# OPG031, Protein C4, Vaccinia virus

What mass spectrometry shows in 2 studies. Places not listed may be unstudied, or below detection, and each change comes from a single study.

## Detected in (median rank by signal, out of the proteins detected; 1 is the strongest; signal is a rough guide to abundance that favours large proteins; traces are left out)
* HFFF-TERT fibroblasts (Homo sapiens with Vaccinia virus): rank 2400 of 7200 (1 study)

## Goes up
* human HFFF-TERT fibroblasts | vaccinia virus 4 h vs 18 h mock | 4.3x (n=3)
* human HFFF-TERT fibroblasts | vaccinia virus 6 h vs 18 h mock | 6.2x (n=3)
* human HFFF-TERT fibroblasts | vaccinia virus 8 h vs 18 h mock | 6.5x (n=3)
* human HFFF-TERT fibroblasts | vaccinia virus 12 h vs 18 h mock | 7.8x (n=3); this study has 3 more such comparisons
* human PANC-1 pancreatic carcinoma cells | vvDD-IL15 vaccinia virus infection vs mock | 7.9x (n=4)
* human PANC-1 pancreatic carcinoma cells | vvDD-IL2 vaccinia virus infection vs mock | 4.5x (n=4)